**N-Acetylagmatine**

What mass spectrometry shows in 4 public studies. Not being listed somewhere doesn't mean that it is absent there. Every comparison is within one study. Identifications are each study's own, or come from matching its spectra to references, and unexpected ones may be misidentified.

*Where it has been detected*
  cecum (Mus musculus with Escherichia coli)  1 study
  cecum (Mus musculus)  1 study
  mid small intestine contents (Mus musculus)  1 study
  distal small intestine contents (Mus musculus)  1 study
  cecal contents (Mus musculus)  1 study
  colon contents (Mus musculus)  1 study
  rumen fluid (Ovis aries)  1 study
  feces (microbial community with Homo sapiens)  1 study

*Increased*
  amoxicillin vs vehicle [luminal contents of the cecum of C57BL/6 mice]: 3.6x (n=6)
  amoxicillin vs vehicle [luminal contents of the colon of C57BL/6 mice]: 2.2x (n=5)
  amoxicillin vs vehicle [luminal contents of the distal small intestine of C57BL/6 mice]: 2.4x (n=6)